# mrd1, Multiple RNA-binding domain-containing protein 1 in Schizosaccharomyces pombe [O13620]

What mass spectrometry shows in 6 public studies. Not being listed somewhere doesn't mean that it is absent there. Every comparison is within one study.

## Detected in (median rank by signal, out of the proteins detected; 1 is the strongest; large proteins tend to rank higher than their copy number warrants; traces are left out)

cultured cells	#1500 of 2400 (3 studies, 1100 to 1500)

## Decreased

thiamine (6 h, slp1 repression) vs 0 h, in fission yeast p41-nmt1:slp1 cells grown in EMM: 1.6-fold (n=4)
phosphate-free medium for 4 h vs before starvation, in Schizosaccharomyces pombe whole-cell lysates: 1.4-fold
phosphate-free medium for 8 h vs before starvation, in Schizosaccharomyces pombe whole-cell lysates: 2-fold
phosphate-free medium for 12 h vs before starvation, in Schizosaccharomyces pombe whole-cell lysates: 2.4-fold
phosphate-free medium for 24 h vs before starvation, in Schizosaccharomyces pombe whole-cell lysates: 3.5-fold
phosphate starvation for 12 h vs phosphate-replete medium, in culture medium of Schizosaccharomyces pombe cells grown in defined synthetic medium for 12 h: 1.6-fold (n=3)

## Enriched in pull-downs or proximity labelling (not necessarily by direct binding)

Epe1-GFP pull-down vs untagged control, in anti-GFP pull-downs from Schizosaccharomyces pombe cells: quantified only in Epe1-GFP (n=3)